Polar metabolites in goat milk by HILIC LC-MS (positive mode), methanol–chloroform extraction

Whole milk from healthy dairy goats was extracted with methanol and chloroform, with or without added water; several milk-to-solvent ratios were compared. The polar extract was separated by hydrophilic interaction chromatography (HILIC), which retains highly polar and charged compounds, and detected by high-resolution mass spectrometry in positive ion mode. The work is part of a reference metabolite atlas for goat plasma, milk and feces.

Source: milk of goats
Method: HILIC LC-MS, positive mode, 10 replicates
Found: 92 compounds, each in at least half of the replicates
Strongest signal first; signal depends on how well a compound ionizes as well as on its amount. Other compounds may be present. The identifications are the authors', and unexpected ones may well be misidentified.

rank	metabolite
1	Betaine
2	Acetylcarnitine
3	Carnitine
4	Creatinine
5	Creatine
6	Glycerophosphocholine
7	Pipecolic acid
8	Nicotinamide
9	Hypoxanthine
10	Taurine
11	4-Trimethylammoniobutanoic acid
12	Uracil
13	Proline
14	Pantothenic acid
15	Inosine
16	4-Acetamidobutanoic acid
17	Guanidoacetic acid
18	Guanine
19	Cytosine
20	beta-Alanine
21	Sarcosine
22	Glutamine
23	GABA
24	Urocanic acid
25	Salicylic acid
26	Trigonelline
27	Diethanolamine
28	Mannose
29	Leucine
30	Arginine
31	Homogentisic acid
32	alpha-Tocopherol
33	Norleucine
34	Riboflavin
35	Guanosine
36	Allantoin
37	Isoleucine
38	Phenylalanine
39	Tryptophan
40	Citrulline
41	Caproic acid or 1,2-Cyclohexanediol
42	Thymidine
43	Indole
44	Lumichrome
45	5-Aminolevulinic acid
46	Ethanolamine
47	1-Methyladenosine
48	4-Hydroxyproline
49	N-Acetylphenylalanine
50	Glycine
51	N6,N6,N6-Trimethyllysine
52	N-Acetylglucosamine
53	5'-Methylthioadenosine
54	Succinic acid
55	Serine
56	Indolepyruvic acid
57	Glutamic acid
58	cAMP
59	Tyrosine
60	Methylguanidine
61	2-Hydroxypyridine
62	Citramalic acid
63	Adenine
64	Heptanoic acid
65	2-Aminophenol
66	Allothreonine
67	N-Acetylputrescine
68	Sorbic acid
69	Melatonin
70	Trimethylamine
71	Ferulic acid
72	Hippuric acid
73	Diacetyl
74	Tryptophanol
75	gamma-Linolenic acid
76	Pyrrole-2-carboxylic acid
77	Cinnamic acid
78	Thymine
79	3-Methyladenine
80	UDP-N-acetylgalactosamine
81	Asparagine
82	Glyceryl monoacetate
83	Galactose 1-phosphate
84	17alpha-Estradiol
85	N-Acetylserotonin
86	Glycerol 3-phosphate
87	5-Hydroxyindoleacetic acid
88	3-Hydroxydecanoic acid
89	Deoxycytidine
90	Carnosine
91	Biotin
92	2,6-Dihydroxypyridine

Quaternary amines lead the list: betaine, acetylcarnitine and carnitine, with glycerophosphocholine and the carnitine precursor 4-trimethylammoniobutanoate also ranking high. Milk is known to be rich in carnitine and choline derivatives. Creatine, creatinine and nicotinamide are also prominent.